Scn3a (Sodium channel protein type 3 subunit alpha) in Rattus norvegicus

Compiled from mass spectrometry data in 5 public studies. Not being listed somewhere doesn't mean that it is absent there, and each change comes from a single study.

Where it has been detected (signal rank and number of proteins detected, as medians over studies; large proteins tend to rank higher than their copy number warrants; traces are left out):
  INS-1E cells	#1600 of 10000 (1 study)
  cerebral cortex	#2500 of 3900 (1 study)
  neurointermediate lobe of pituitary	#4900 of 7400 (2 studies, 4800 to 5000)

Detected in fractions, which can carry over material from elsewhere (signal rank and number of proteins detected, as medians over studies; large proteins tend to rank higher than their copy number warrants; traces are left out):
  INS-1E cells, membranes	#940 of 9300 (1 study)
  INS-1E cells, nucleus	#1300 of 9300 (1 study)

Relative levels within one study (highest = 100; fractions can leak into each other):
  fractions of INS-1E cells: membranes 100, nucleus 90, whole 52

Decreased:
  rat INS-1E insulinoma cells | thapsigargin 200 nM (16 h) vs untreated | 1.4× (n=2)
  rat INS-1E insulinoma cells | thapsigargin 200 nM (24 h) vs untreated | 1.5× (n=2)

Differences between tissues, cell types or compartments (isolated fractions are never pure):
  Rattus norvegicus INS-1E cells | membrane fraction vs total lysate | 1.5× higher (n=3)
  Rattus norvegicus INS-1E cells | nucleus vs total lysate | 1.6× higher (n=3)